## Coumestrol

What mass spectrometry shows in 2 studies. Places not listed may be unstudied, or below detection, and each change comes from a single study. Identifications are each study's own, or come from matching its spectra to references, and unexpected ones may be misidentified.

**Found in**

cecum (Mus musculus with Escherichia coli)  1 study
cecum (Mus musculus)  1 study
stomach contents (Mus musculus)  1 study
proximal small intestine contents (Mus musculus)  1 study
mid small intestine contents (Mus musculus)  1 study
distal small intestine contents (Mus musculus)  1 study
cecal contents (Mus musculus)  1 study
colon contents (Mus musculus)  1 study

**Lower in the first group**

amoxicillin vs vehicle [luminal contents of the colon of C57BL/6 mice]: 2.1x (n=5)